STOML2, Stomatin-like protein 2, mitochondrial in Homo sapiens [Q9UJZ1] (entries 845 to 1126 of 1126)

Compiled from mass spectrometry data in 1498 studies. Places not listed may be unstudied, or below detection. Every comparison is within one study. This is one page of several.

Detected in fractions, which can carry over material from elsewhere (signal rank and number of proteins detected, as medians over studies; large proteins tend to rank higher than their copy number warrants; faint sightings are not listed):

  NALM-6 cells, SMA-resistant membranes; rank 13 of 580 (1 study)
  T47D cells, mitochondria; rank 26 of 2100 (1 study)
  KG-1a cells, SMA-resistant membranes; rank 30 of 2700 (1 study)
  HEK293T cells, mitochondria; rank 31 of 2800 (3 studies, 29 to 39)
  SH-SY5Y cells, mitochondria; rank 40 of 3000 (1 study)
  SK-N-AS cells, plasma membrane; rank 49 of 4400 (1 study)
  HCT116 cells, mitochondria; rank 32 of 1900 (2 studies, 20 to 45)
  K562 cells, mitochondria; rank 53 of 3100 (1 study)
  U2OS cells, mitochondrial membranes; rank 57 of 3600 (1 study)
  P493-6 cells, membranes; rank 52 of 2700 (1 study)
  SHEP21N cells, membranes; rank 58 of 3200 (1 study)
  U2OS cells, mitochondria-enriched membranes; rank 67 of 3900 (1 study)
  induced pluripotent stem cells, mitochondria-enriched membranes; rank 63 of 3300 (1 study)
  MDA-MB-231 cells, membranes; rank 81 of 4300 (1 study)
  glioblastoma cells, mitochondria-associated membranes; rank 110 of 7500 (1 study)
  SH-SY5Y cells, extracellular neuromelanin-like granules; rank 69 of 1900 (1 study)
  lung adenocarcinoma cell lines, membranes; rank 78 of 2200 (1 study)
  HEK293 cells, mitochondria; rank 93 of 2900 (7 studies, 16 to 310)
  SH-SY5Y cells, cell surface; rank 88 of 2300 (1 study)
  melanoma cells, 40S ribosomal subunits; rank 41 of 460 (1 study)
  HepG2 cells, mitochondria; rank 86 of 1700 (1 study)
  U2OS cells, mitochondria; rank 100 of 2100 (1 study)
  Caco-2 cells, membranes; rank 120 of 2600 (1 study)
  DOK cells, migrasomes; rank 120 of 2300 (1 study)
  HAP1 cells, mitochondria; rank 140 of 2700 (1 study)
  trophectoderm stem cells, nanovesicles; rank 130 of 2100 (1 study)
  rhabdomyosarcoma cells, membranes; rank 200 of 4500 (1 study)
  HEK293T cells, mitoribosomes; rank 72 of 580 (1 study)
  umbilical vein endothelial cells, mitochondria; rank 160 of 2900 (1 study)
  neuroblastoma xenograft, plasma membrane; rank 200 of 4300 (1 study)
  HEK293T cells, lysosomes; rank 160 of 2700 (1 study)
  IMR-5 cells, plasma membrane; rank 210 of 4500 (1 study)
  HEK293 cells, polysome fractions 9-10; rank 180 of 2900 (1 study)
  foreskin fibroblasts, nucleus; rank 220 of 4500 (1 study)
  fibroblasts, mitochondria-enriched membranes; rank 190 of 3100 (1 study)
  SH-SY5Y cells, plasma membrane; rank 240 of 4600 (1 study)
  HEK293 cells, exported nanoparticle-condensate complexes; rank 180 of 2500 (1 study)
  SK-N-BE(2)-C cells, plasma membrane; rank 260 of 4900 (1 study)
  HCT116 cells, membranes; rank 220 of 3100 (2 studies, 88 to 340)
  myeloma plasma cells, cell surface; rank 180 of 2000 (1 study)
  Kelly cells, plasma membrane; rank 240 of 3400 (1 study)
  HEK293F cells, microsomes; rank 250 of 3500 (1 study)
  HEK293 cells, polysome fractions 11-20; rank 200 of 2300 (1 study)
  vascular smooth muscle cells, extracellular matrix; rank 96 of 480 (1 study)
  PNT2 cells, membranes; rank 250 of 3000 (1 study)
  fibroblasts, mitochondria; rank 220 of 2300 (1 study)
  adipocytes, mitochondria; rank 210 of 2000 (1 study)
  16HBE14o- cells, microvesicles; rank 290 of 3800 (1 study)
  K562 cells, mitochondria insoluble fraction; rank 250 of 2700 (1 study)
  NCCIT cells, membranes; rank 280 of 3400 (1 study)
  NLF cells, plasma membrane; rank 320 of 4300 (1 study)
  LAPC-4 cells, extracellular vesicles; rank 370 of 5600 (1 study)
  NB-EBC1 cells, plasma membrane; rank 350 of 5000 (1 study)
  MRC-5 cells, membranes; rank 260 of 2800 (1 study)
  MCF7 cells, membrane and organelle fraction; rank 210 of 1800 (1 study)
  HPDE6-C7 cells, cell-derived extracellular matrix; rank 120 of 570 (1 study)
  MIA PaCa-2 cells, membranes; rank 240 of 2300 (1 study)
  iPSC-derived cardiac fibroblast matrix, decellularized extracellular matrix; rank 390 of 5700 (1 study)
  K562 cells, lysosomes; rank 330 of 3700 (1 study)
  BEAS-2B cells, cytoplasm; rank 340 of 3800 (1 study)
  HEK293 cells, soluble fraction; rank 360 of 4300 (1 study)
  kidney tubulointerstitium, cellular fraction; rank 250 of 2000 (1 study)
  breast, extracellular matrix; rank 130 of 540 (1 study)
  virions (Human betaherpesvirus 5 with Homo sapiens); rank 300 of 2800 (1 study)
  U2OS cells, microtubule-enriched residue; rank 310 of 2800 (1 study)
  BV-173 cells, cell surface; rank 290 of 2500 (1 study)
  SK-BR-3 cells, membranes; rank 300 of 2500 (1 study)
  OVCAR-8 cells, cell surface; rank 220 of 1300 (1 study)
  MM.1S cells, cell surface; rank 340 of 2900 (1 study)
  umbilical vein endothelial cells, mitochondria (Homo sapiens with Acinetobacter baumannii); rank 320 of 2600 (1 study)
  dermal fibroblasts, extracellular matrix; rank 240 of 1400 (1 study)
  SUP-B15 cells, cell surface; rank 310 of 2300 (1 study)
  retina, RIPA buffer extract; rank 440 of 4600 (1 study)
  myoblasts, membranes; rank 380 of 3000 (1 study)
  glomerulus, cellular fraction; rank 330 of 2300 (1 study)
  EBV B lymphoblastoid cells, cell surface; rank 370 of 2700 (1 study)
  TOM-1 cells, cell surface; rank 340 of 2300 (1 study)
  substantia nigra, synaptosomes; rank 230 of 1100 (1 study)
  RS4;11 cells, cell surface; rank 380 of 2600 (1 study)
  NGP cells, plasma membrane; rank 550 of 5500 (1 study)
  Jurkat cells, nucleus; rank 330 of 1900 (1 study)
  HEK293F cells, nucleus; rank 540 of 5100 (1 study)
  U2OS cells, nucleus; rank 310 of 1600 (1 study)
  A549 cells, nucleus; rank 300 of 1500 (1 study)
  RPMI 8226 cells, cell surface; rank 420 of 2900 (2 studies, 240 to 590)
  liver, low-speed pellet; rank 470 of 3600 (1 study)
  foreskin fibroblasts, cytoplasm; rank 600 of 5900 (1 study)
  retinal pigment epithelium, mitochondria-enriched fraction; rank 520 of 4100 (1 study)
  iPSC-derived cortical neurons, insoluble fraction; rank 460 of 3200 (1 study)
  L363 cells, cell surface; rank 450 of 3000 (1 study)
  SEM cells, cell surface; rank 400 of 2400 (1 study)
  HCT116 cells, nucleus; rank 470 of 3100 (4 studies, 170 to 670)
  KOPN-8 cells, cell surface; rank 400 of 2100 (1 study)
  U2OS cells, chromatin; rank 580 of 4400 (2 studies, 200 to 960)
  BEL-1 cells, cell surface; rank 420 of 2300 (1 study)
  hippocampus, RIPA buffer extract; rank 610 of 4200 (1 study)
  HEK293T cells, FUS droplets; rank 460 of 2400 (1 study)
  PC-3 cells, membranes; rank 640 of 4600 (1 study)
  REH cells, cell surface; rank 460 of 2300 (1 study)
  apoptotic bodies, extracellular vesicles; rank 460 of 2200 (1 study)
  AMO-1 cells, cell surface; rank 500 of 2600 (3 studies, 210 to 680)
  MDA-MB-231 cells, nucleus; rank 670 of 4600 (1 study)
  NBL-S cells, plasma membrane; rank 700 of 4800 (1 study)
  skin, amyloid fibril extract; rank 450 of 1900 (1 study)
  C-33 A cells, cytoplasm; rank 500 of 2300 (1 study)
  H1299 cells, nuclear inclusions; rank 610 of 3300 (1 study)
  HCT116 cells, cytoplasm; rank 550 of 2700 (1 study)
  HEK293 cells, nucleoplasm; rank 650 of 3700 (2 studies, 250 to 1100)
  MDA-MB-231 cells, extracellular vesicles; rank 490 of 2000 (1 study)
  K562 cells, mitochondria soluble fraction; rank 510 of 2200 (1 study)
  RPE1 cells, chromatin; rank 750 of 4600 (1 study)
  ARH-77 cells, cell surface; rank 560 of 2500 (1 study)
  engineered vascular tissue, soluble extract; rank 1000 of 8100 (1 study)
  pancreatic cancer cell lines, nucleus; rank 620 of 2800 (1 study)
  brain microvascular endothelial cells, extracellular vesicles; rank 630 of 2900 (1 study)
  liver, microsomes; rank 740 of 3800 (1 study)
  BEAS-2B cells, nucleus; rank 800 of 3600 (1 study)
  brain white matter, myelin; rank 910 of 4600 (1 study)
  NCI-H358 cells in decellularized lung scaffold, extracellular matrix extract (Homo sapiens with Rattus norvegicus); rank 740 of 3000 (1 study)
  HAP1 cells, nucleus; rank 680 of 2400 (1 study)
  vascular smooth muscle cells, extracellular vesicles; rank 870 of 3900 (1 study)
  IMR-90 cells, soluble fraction; rank 1200 of 7100 (1 study)
  kidney organoids, extracellular matrix; rank 840 of 3500 (1 study)
  naive pluripotent stem cells, chromatin; rank 1100 of 5600 (1 study)
  16HBE14o- cells, microvesicles (Homo sapiens with Mycobacteroides abscessus); rank 960 of 4500 (1 study)
  SU-DHL-5 cells, chromatin; rank 830 of 3400 (1 study)
  kidney organoids, cellular fraction; rank 910 of 4100 (1 study)
  IMR-90 cells, insoluble fraction; rank 1200 of 7300 (1 study)
  iPSC-derived motor neurons, synaptosomes; rank 850 of 3300 (1 study)
  fetal cortex cerebroids, soluble ECM fraction; rank 790 of 2800 (1 study)
  engineered vascular tissue, ECM-enriched extract (guanidine); rank 1300 of 7800 (1 study)
  KE-37 cells, centrosomes; rank 840 of 3000 (1 study)
  HEK293T cells, microsomes; rank 1200 of 6400 (1 study)
  KBM-7 cells, chromatin; rank 890 of 3200 (1 study)
  cerebral cortex, microvessels; rank 1300 of 6100 (1 study)
  K562 cells, lysosomal insoluble fraction; rank 970 of 3600 (1 study)
  BLaER1 cells, chromatin; rank 1100 of 4800 (1 study)
  A549 cells, late endosomes (Homo sapiens with Influenza A virus); rank 1400 of 7200 (1 study)
  fibroblasts, organelles; rank 1400 of 6700 (1 study)
  fibroblasts, organelles (Homo sapiens with Murine respirovirus); rank 1400 of 6700 (1 study)
  metastatic melanoma tissue, extracellular vesicles; rank 1500 of 6000 (1 study)
  Jurkat cells, extracellular vesicles; rank 1400 of 4600 (1 study)
  A549 cells, early endosomes (Homo sapiens with Influenza A virus); rank 1900 of 7400 (1 study)
  fibroblasts, nucleus; rank 1900 of 6600 (1 study)

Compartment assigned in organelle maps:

  mitochondrion; U2OS cells, NCI-H1568 cells, NCI-H1975 cells, NCI-H2009 cells, NCI-H727 cells, Flp-In 293 cells, MRC-5 cells, fibroblasts, liver, HEK293 cells, SGBS adipocytes, THP-1 cells, iNeurons, iPSC-CMs, A549 cells

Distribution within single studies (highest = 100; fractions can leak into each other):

  BT-549 cells 100, HCC70 cells 95, HCC1569 cells 72, HCC1937 cells 72, down to LCC2 cells 48
  HCC2157 cells 100, BT-549 cells 62, MDA-MB-468 cells 58, HCC1937 cells 53, down to SUM185PE cells 39
  RKO cells 100, induced pluripotent stem cells 50, HT-29 cells 43
  A-498 cells 100, ECRF24 cells 88, ACHN cells 72, Caki-2 cells 55, down to Caki-1 cells 36
  HL-60 cells 100, NB4 cells 87, PLB-985 cells 50, ME-1 cells 42, down to OCI-AML3 cells 21
  A375 cells 100, SH-4 cells 45, RPMI-7951 cells 45, SK-MEL-3 cells 36, down to SK-MEL-1 cells 29
  SU.86.86 cells 100, KYSE-270 cells 40, COR-L24 cells 39, TT cells 28
  NUGC cells 100, MKN cells 50, HFE cells 44
  fractions of trophectoderm stem cells: nanovesicles 100, whole 22, extracellular vesicles 5
  PLC/PRF/5 cells 100, SNU-387 cells 85, HuH-6 cells 55, HepG2 cells 53, down to HLE cells 29
  MCF7 cells 100, Jurkat cells 99, K562 cells 98, SK-MEL-2 cells 86, down to LPS141 cells 40
  HPAC cells 100, PANC-1 cells 91, Panc 10.05 cells 87, MIA PaCa-2 cells 87, down to SW1990 cells 30
  PLC/PRF/5 cells 100, SNU-387 cells 84, PH5CM-LTb1 cells 60, Huh-6 cells 55, down to HLE cells 29
  OVSAHO cells 100, SK-OV-3 cells 80, ES-2 cells 64, A2780 cells 57, down to JHOC-5 cells 34
  bone marrow reticulocytes 100
  gastric tumor tissue 100, gastric tumor stroma 43, gastric tumor tissue immune cells 37
  MCF-12F cells mitochondria 100, MDA-MB-231 cells mitochondria 60, T47D cells mitochondria 33
  MOLM-16 cells 100, NOMO-1 cells 92, K562 cells 47
  fractions of HEK293T cells: whole 100, SEC61b-positive ER membrane vesicles 57, microsomes 40
  fractions of MDA-MB-231 cells: motile vesicles 100, blebbisomes 78, large extracellular vesicles 36, small extracellular vesicles 1

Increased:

  primary human brain astrocytes cultured from healthy cortical tissue; SARS-CoV-2 infection vs mock: 1.5x (n=3)
  primary human brain astrocytes cultured from healthy cortical tissue; HIV-1 and SARS-CoV-2 co-infection vs mock: 1.6x (n=3)
  primary B cells isolated from human peripheral blood and cultured; EBV infection (4 days) vs uninfected: 1.6x (n=3)
  primary B cells isolated from human peripheral blood and cultured; EBV infection (7 days) vs uninfected: 1.7x (n=3)
  primary B cells isolated from human peripheral blood and cultured; EBV infection (14 days) vs uninfected: 1.8x (n=3)
  primary B cells isolated from human peripheral blood and cultured; EBV infection (28 days) vs uninfected: 1.7x (n=3)
  sorted CD14++CD16- classical blood monocytes of adults; ARDS vs healthy control: 9.7x (n=4)
  purified blood neutrophil granulocytes from humans; chronic granulomatous disease vs healthy: 1.6x (n=5)
  human bone marrow-derived mesenchymal stromal cells expanded in culture; adipogenic differentiation (14 days) vs undifferentiated: 2.1x (n=5)
  normal human dermal fibroblasts cultured in vitro; conversion into adipocyte-like cells vs non-converted fibroblasts: 1.5x (n=6)
  human neocortex-derived neuroepithelial stem cell cultures; 60 days of differentiation vs undifferentiated stem cells: 1.6x (n=3)
  human neocortex-derived neuroepithelial stem cell cultures; 90 days of differentiation vs undifferentiated stem cells: 1.8x (n=3)
  human neocortex-derived neuroepithelial stem cell cultures; 120 days of differentiation vs undifferentiated stem cells: 1.6x (n=2)
  esophageal epithelial biopsies from adults; eosinophilic esophagitis vs healthy control: 1.9x (n=10)
  human HEK293 wild-type cells; hypoxia (1% O2, 1 week) vs normoxia (21% O2): 1.9x (n=3)
  human HepG2 cells; 100 µM trigonelline (24 h) vs untreated: 2.4x (n=3)
  human HT-1080 fibrosarcoma cells; RSL3 vs vehicle (DMSO): 1.3x (n=3)
  human Huh7 hepatoma cells; MERS-CoV infection (24 h) vs mock: 1.4x (n=3)
  human imBMEP-A immortalized bone marrow erythroid progenitor cells; day 7 vs day 0 of differentiation: 1.5x (n=8)
  human NGN3-inducible iPSC-derived neurons (NGN3m line) differentiated in culture; day 5 vs day 3 of doxycycline-induced NGN3 differentiation: 1.9x (n=3)
  human Ff-I01 iPSCs differentiated into hepatocyte-like cells in 2D culture; day 7 of differentiation vs day 0 iPSCs: 1.8x (n=3)
  human Ff-I01 iPSCs differentiated into hepatocyte-like cells in 2D culture; day 9 of differentiation vs day 0 iPSCs: 1.3x (n=3)
  human Ff-I01 iPSCs differentiated into hepatocyte-like cells in 2D culture; day 11 of differentiation vs day 0 iPSCs: 1.5x (n=3)
  human Ff-I01 iPSCs differentiated into hepatocyte-like cells in 2D culture; day 13 of differentiation vs day 0 iPSCs: 2x (n=3); this study has 2 more such comparisons
  human JMSU1 bladder cancer cells; erdafitinib-resistant vs parental: 1.5x (n=3)
  human K562 cells with SNORD98 gene inactivated; PMA vs untreated, in SNORD98-inactivated cells: 1.6x (n=4)
  human K562 chronic myeloid leukemia cells and their imatinib-resistant derivative ImR; imatinib-resistant ImR vs parental K562, both drug-free: 3.1x (n=4)
  iPSC-derived kidney organoids at day 20 of differentiation; hypoxia (1% O2, 48 h) vs normoxia at day 20: 1.7x (n=4)
  immortalized human KM155C25 skeletal muscle satellite cells; differentiation day 3 (72 h) vs proliferating myoblasts (day -1): 1.3x (n=3)
  immortalized human KM155C25 skeletal muscle satellite cells; differentiation day 4 (96 h) vs proliferating myoblasts (day -1): 1.3x (n=3)
  human MM.1S multiple myeloma cells; E14 (1 µM, 18 h) vs DMSO: 2.3x (n=4)
  human PANC-1 pancreatic cancer cells; PRLX-93936 (500 nM, 10 h) vs DMSO: 1.5x (n=3)
  pancreatic cells differentiated in vitro from human embryonic stem cell line HUES8; day 59 duct-like organoids vs day 13 pancreatic progenitors: 1.4x (n=3)
  human PaTu-8988T pancreatic cancer cells; 5 uM brequinar (24 h) vs DMSO: 1.3x (n=3)
  human SH-SY5Y neuroblastoma cells; retinoic acid in 10% FBS for 6 days vs undifferentiated: 1.5x (n=3)
  human SH-SY5Y neuroblastoma cells; differentiation for 10 days vs undifferentiated, wild type: 2.2x (n=3)
  full-thickness skin biopsies from leg wounds of healthy older adults; 2 days after wounding vs 1 day after wounding: 1.4x (n=14)
  patient-derived SU-DIPGXIII diffuse midline glioma cells; FB23-2 (8 µM, 24 h) vs DMSO: 1.8x (n=3)
  human SW620 colorectal cancer cells; oxaliplatin vs untreated, both with OGT knockdown: 1.5x (n=3)
  in vitro stimulated primary human T cells; chronic vs acute stimulation at day 8: 1.9x (n=3)
  formalin-fixed paraffin-embedded testis biopsies from men with azoospermia; Sertoli cell only syndrome vs obstructive azoospermia with normal spermatogenesis: 2.1x (n=9)
  PMA-differentiated human THP-1 macrophages; MVA infection (12 h) vs mock-infected (12 h): 1.4x (n=2)
  PMA-differentiated human THP-1 macrophages; MVA infection with cytosine arabinoside (12 h) vs mock-infected (12 h): 1.4x (n=2)
  PMA-differentiated human THP-1 macrophages vs human THP-1 cells; PMA-differentiated M0 macrophages vs undifferentiated THP-1 monocytes: 1.5x (n=3)
  human U251 glioblastoma cells under continuous temozolomide treatment; temozolomide for 6 days vs untreated: 1.8x (n=5)
  human U251 glioblastoma cells under continuous temozolomide treatment; temozolomide for 10 days vs untreated: 1.6x (n=5)

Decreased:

  human A549 lung carcinoma cells (lysate); actinomycin D + nutlin-3a vs untreated: 1.8x (n=3)
  human A549 cells; influenza A virus infection (18 h) vs mock: 1.7x (n=3)
  human acute myeloid leukaemia cells; TGS1 knockdown vs control shRNA: 1.9x (n=3)
  large extracellular vesicles isolated from blood plasma of healthy adults; 7 days storage vs immediate processing, citrate tube: quantified only in Citrate 0 d (n=3)
  engineered cardiac microtissues from human embryonic stem cell-derived cardiomyocytes and fibroblasts; hESC-macrophage engraftment vs no macrophages, day 14: 1.9x (n=9)
  human cerebral organoids derived from stem cells; day 70 vs day 0 of differentiation: 1.6x (n=4)
  human cerebral organoids derived from stem cells; day 120 vs day 0 of differentiation: 1.7x (n=4)
  mitochondria isolated from cultured human cells; STOML2 knockout vs wild type: quantified only in wild type (n=3)
  human HEK293T cells; MLN4924 vs DMSO in complete medium: 1.7x (n=4)
  human HEK293T cells; MLN4924 vs DMSO in cysteine-free medium: 2.2x (n=4)
  hepatic progenitor cells (day 9 of differentiation) derived from human embryonic stem cells; HNF4A DNA-binding domain deletion vs wild type, at day 9: 1.6x (n=4)
  immature hepatocytes (day 16 of differentiation) derived from human embryonic stem cells; HNF4A DNA-binding domain deletion vs wild type, at day 16: 1.9x (n=4)
  human hTERT RPE-1 retinal pigment epithelial cells; ionizing radiation-induced senescence vs proliferating cells: 1.7x (n=4)
  lysosomes isolated by Lyso-IP from human K562 CRISPRi cells (total lysosomal extract); MYLIP knockdown vs non-targeting control: 1.4x (n=3)
  kidney organoids differentiated from human induced pluripotent stem cells; day 34 vs day 22 of differentiation: 1.6x (n=3)
  human LNCaP prostate cancer cells grown as 3D organoids in matrix; apalutamide-resistant vs parental: 1.5x (n=4)
  membrane proteins from human lung adenocarcinoma cell lines; CL1-5 cell line vs CL1-0 cell line: 1.8x (n=3)
  human MCF-7 breast cancer cells FACS-sorted from 3D spheroids; co-culture with neural progenitor cells vs spheroids alone: 1.4x (n=4)
  human MCF7 breast cancer cells; long-term estrogen-deprived (LTED) vs parental, both serum-starved and unstimulated: 1.9x (n=3)
  human MCF7 breast cancer cells; long-term estrogen-deprived (LTED) cells in their own estrogen-free medium vs parental cells in normal medium: 2x (n=3)
  human MCF7 breast cancer cells; long-term estrogen deprivation vs parental regular medium: 2x (n=3)
  human MDA-MB-231 triple-negative breast cancer cells; TR-57 (150 nM, 48 h) vs DMSO vehicle: 2.3x (n=11)
  human MDA-MB-231 breast cancer cells vs human MCF-10A breast epithelial cells; MDA-MB-231 triple-negative breast cancer cells vs non-tumorigenic MCF-10A cells: 1.9x (n=9)
  human MIA PaCa-2 pancreatic cancer cells; hydroxychloroquine vs water control: 1.7x (n=3)
  iPSC-derived neural stem cells from human donors; 3D neurosphere culture vs 2D monolayer culture: 1.4x (n=5)
  human PC3 prostate cancer cells vs human RWPE-1 benign prostate epithelial cells; PC3 prostate cancer cells vs benign RWPE-1 cells, both in MEM: 3.2x (n=3)
  right ventricular myocardium of human hearts; HFrEF with right ventricular dysfunction vs non-failing donor hearts: 1.5x (n=10)
  human RPE1 cells arrested in G1 with palbociclib; palbociclib 6 days vs 2 days: 1.3x (n=3)
  human RPE1 cells arrested in G1 with palbociclib; palbociclib alone (enlarged) vs palbociclib plus Torin1 for 6 days: 1.4x (n=3)
  sonicate fluid from arthroplasty components removed at revision surgery from people; periprosthetic joint infection vs non-infectious arthroplasty failure: 2.1x (n=24)

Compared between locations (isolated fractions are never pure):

  extracellular vesicles isolated by density gradient from postmortem brain tissue of individuals with Alzheimer's disease; density fraction 4 (endo-lysosomal-enriched EVs) vs fraction 1 (plasma membrane-enriched EVs): 2.2x higher (n=8)
  extracellular vesicles isolated by density gradient from postmortem brain tissue of individuals with Alzheimer's disease; density fraction 7 (mitochondria-enriched EVs) vs fraction 4 (endo-lysosomal-enriched EVs): 6.2x higher (n=8)
  extracellular vesicles isolated by density gradient from postmortem brain tissue of individuals with Alzheimer's disease; density fraction 8 vs fraction 1: 33x higher (n=5)
  archival FFPE triple-negative breast cancer tissue, laser-microdissected cellular neighborhoods; immune-enriched vs tumor-enriched cellular neighborhood: 2.5x lower (n=4)
  Homo sapiens CD4+ T cells; nucleus vs cytosol, resting cells: 5.7x higher (n=3)
  Homo sapiens CD4+ T cells; membrane/organelle fraction vs cytosol, resting cells: 3.9x higher (n=3)
  Homo sapiens; CD8+ T cells vs B cells: 1.7x lower (n=4)
  cortical brain tissue of healthy adult humans; isolated cerebral vessels vs bulk cortical tissue: 3.1x higher (n=4)
  Homo sapiens; cultured fibroblasts vs cultured keratinocytes: 5.1x lower (n=5)
  Homo sapiens foreskin fibroblasts; nuclear vs cytoplasmic fraction, mock-infected: 3.6x higher (n=3)
  Homo sapiens; tumor cell regions vs cancer-associated fibroblast regions: 2.3x higher (n=3)
  Homo sapiens HEK293 cells; cytosol vs whole cell lysate: 43x lower (n=3)
  Homo sapiens HEK293F cells; nuclear fraction vs cytoplasmic fraction: 5.2x higher (n=4)
  human HEK293T cells expressing cleavable epitope-tagged REEP5; microsomes vs cell lysate: 3.8x lower (n=3)
  human HEK293T cells expressing cleavable epitope-tagged SEC61b; microsomes vs cell lysate: 2.5x lower (n=3)
  Homo sapiens; HepG2 cells vs PH5CH hepatocytes: 1.5x higher (n=3)
  Homo sapiens; Huh-7 Lunet hepatoma cells vs HEK293 cells: 2.3x lower (n=4)
  Homo sapiens; hiPS cells vs HEK293 cells, both carrying inducible KRAB-dCas9: 1.8x higher (n=3)
  extracellular vesicles from conditioned medium of human Jurkat cells; 30,000 g pellet vs 10,000 g pellet: 2.9x lower (n=3)
  extracellular vesicles from conditioned medium of human Jurkat cells; 100,000 g pellet vs 10,000 g pellet: 7.9x lower (n=3)
  Homo sapiens; KURAMOCHI vs OVSAHO cells: 2.6x lower (n=6)
  Homo sapiens; liver sinusoidal endothelial cells vs hepatocytes: 2.5x lower (n=3)
  Homo sapiens; low-density vs normal-density neutrophils, both from G-CSF-treated donors: 3.8x higher (n=6)
  extracellular vesicles from human MDA-MB-231 breast cancer cells; MoVes vs small EVs: 380x higher (n=3)
  Homo sapiens; hSYN1::dTomato+ neurons vs SOX2::EGFP+ progenitors at day 40: 1.5x lower (n=3)
  Homo sapiens; stroma vs tumor epithelium: 2.1x lower (n=15)
  Homo sapiens; PC3 vs 22RV1 cells, both vehicle controls in full medium: 2.8x lower (n=2)
  Homo sapiens; RKO cells vs iPSCs: 2x higher (n=3)
  human SW480 colorectal cancer cells; small membrane-bound remnants vs cell lysate: 2.2x lower (n=3)
  Homo sapiens trophectoderm stem cells; extracellular vesicles vs whole cell lysate: 4.3x lower (n=6)
  laser-microdissected formalin-fixed post-mortem human brain tissue; white matter vs cortex in control brain: 2.6x lower (n=3)

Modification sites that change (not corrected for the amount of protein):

  K250 acetylation (Q9UJZ1): human HAP1 cells; MS-275 (3 µM, 24 h) vs untreated: 1.4x higher (n=3)
  S29 phosphorylation (Q9UJZ1): human pancreatic ductal adenocarcinoma cells; copanlisib plus subasumstat (24 h) vs vehicle control (24 h): 1.7x higher (n=3)
  S330 phosphorylation (Q9UJZ1): human pancreatic ductal adenocarcinoma cells; copanlisib plus subasumstat (24 h) vs vehicle control (24 h): 1.6x higher (n=3)
  S345 phosphorylation (Q9UJZ1): human MIA PaCa-2 pancreatic cancer cells; MRTX1257 (24 h) vs DMSO: 1.6x higher (n=4)
  S345 phosphorylation (Q9UJZ1): human pancreatic ductal adenocarcinoma cells; copanlisib plus subasumstat (24 h) vs vehicle control (24 h): 1.6x higher (n=3)
  T327 phosphorylation (Q9UJZ1): FACS-sorted erythroid cells from in vitro differentiation of human CD34+ hematopoietic stem and progenitor cells; orthochromatic stage vs polychromatophilic stage: 1.7x higher (n=4)
  T327 phosphorylation (Q9UJZ1): human OVCAR5 ovarian cancer cells; cisplatin for 24 h vs untreated, V5-CT45 cells: 2.2x lower (n=4)
  T327 phosphorylation (Q9UJZ1): human RPE-1 retinal pigment epithelial cells; kinase-dead DYRK1A(K188R)-SFB vs wild-type DYRK1A-SFB overexpression: 1.5x lower (n=4)
  T327 phosphorylation (Q9UJZ1): differentiated human SGBS adipocytes at day 12; 2 µM rosiglitazone vs solvent control: quantified only in rosiglitazone (n=4)
  Y316 tyrosine phosphorylation (Q9UJZ1): human TMD8 B-cell lymphoma cells; CSK inhibitor (15 min) vs DMSO: 1.5x higher (n=3)